# Pseudomonas aeruginosa PA14_00650 Cupin domain-containing protein

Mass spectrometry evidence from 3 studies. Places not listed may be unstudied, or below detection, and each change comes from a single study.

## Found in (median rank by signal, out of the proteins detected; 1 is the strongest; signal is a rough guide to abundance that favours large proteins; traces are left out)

  pellicle biofilm: #1200 of 1800 (1 study)

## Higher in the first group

  6 h vs 1 h of growth — Pseudomonas aeruginosa PA14 liquid cultures — 3.4× (n=4)

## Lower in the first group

  nutrient-replete growth vs 48 h nitrogen starvation — Pseudomonas aeruginosa UCBPP-PA14 cells in MOPS minimal medium — quantified only in Nitrogen starved (n=4)